Title: Neurospora crassa hH2Az – Histone H2A.Z

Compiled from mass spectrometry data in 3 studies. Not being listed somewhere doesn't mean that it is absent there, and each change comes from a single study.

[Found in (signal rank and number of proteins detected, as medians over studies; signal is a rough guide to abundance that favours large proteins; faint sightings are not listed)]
- cultured cells — rank 1600 of 3200 (2 studies, 1200 to 2000)
- mycelium — rank 2200 of 3600 (1 study)
- conidia — rank 2300 of 3600 (1 study)